# IRF2BP1 – Interferon regulatory factor 2 binding protein 1, Chlorocebus sabaeus [A0A0D9SE35]

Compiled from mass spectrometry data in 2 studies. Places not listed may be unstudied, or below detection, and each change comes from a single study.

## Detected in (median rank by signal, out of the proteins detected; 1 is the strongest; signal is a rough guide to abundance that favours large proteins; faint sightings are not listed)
- COS-7 cells	no. 3700 of 7900 (1 study)
- Vero E6 cells (Chlorocebus sabaeus with Severe acute respiratory syndrome coronavirus 2)	no. 3300 of 6100 (1 study)
- Vero E6 cells	no. 3400 of 6100 (1 study)